## Oryza sativa UDP-D-apiose/UDP-D-xylose synthase (Os01g0969100)

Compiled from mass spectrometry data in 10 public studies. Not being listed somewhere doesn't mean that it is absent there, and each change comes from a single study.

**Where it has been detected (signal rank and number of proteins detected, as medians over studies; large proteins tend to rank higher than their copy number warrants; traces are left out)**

• shoot	no. 760 of 4300 (1 study)
• shoot (Oryza sativa with Rhizoctonia solani)	no. 810 of 4300 (1 study)
• seed	no. 1300 of 6000 (1 study)
• seedling	no. 1200 of 4200 (1 study)
• leaf	no. 2000 of 6800 (6 studies, 990 to 6200)
• cultured cells	no. 1200 of 1900 (1 study)
• anther	no. 1200 of 1700 (1 study)

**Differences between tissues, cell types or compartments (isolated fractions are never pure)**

• Oryza sativa; seed vs leaf: 1.7-fold higher (n=3)